**Zea mays ATP-dependent DNA helicase (ZEAMMB73_Zm00001d040704)**

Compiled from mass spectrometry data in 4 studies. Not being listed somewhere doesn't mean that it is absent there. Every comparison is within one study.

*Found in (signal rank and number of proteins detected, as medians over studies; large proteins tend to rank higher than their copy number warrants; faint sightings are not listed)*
- leaf | rank 330 of 1700 (1 study)
- callus | rank 590 of 1400 (1 study)
- embryo | rank 1100 of 1700 (1 study)
- root | rank 1400 of 2200 (1 study)

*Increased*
- callus induced in culture from immature zygotic embryos of maize Tuxpeño VS-535 vs immature zygotic embryos of maize Tuxpeño VS-535; callus induced from immature embryo (one month) vs immature embryo: 2.5× (n=3)
- mature zygotic embryos of maize Tuxpeño VS-535 vs immature zygotic embryos of maize Tuxpeño VS-535; mature embryo vs immature embryo: 1.6× (n=3)

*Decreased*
- roots of maize seedlings (var. Dekalb 7815) grown in CaCl2 solution; Herbaspirillum seropedicae HRC54 inoculation vs uninoculated: 2.1× (n=3)